**PF3D7_1028600 Uncharacterized protein in Plasmodium falciparum**

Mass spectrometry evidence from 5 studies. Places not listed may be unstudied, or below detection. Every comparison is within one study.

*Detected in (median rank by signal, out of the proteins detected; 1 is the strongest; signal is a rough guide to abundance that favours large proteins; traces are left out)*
- stage V gametocytes — rank 710 of 2300 (1 study)
- cultured cells — rank 1300 of 3900 (2 studies, 920 to 1700)
- cultured cells (Plasmodium falciparum with Homo sapiens) — rank 1400 of 2500 (1 study)
- asexual blood stage (Plasmodium falciparum with Homo sapiens) — rank 2200 of 5900 (1 study)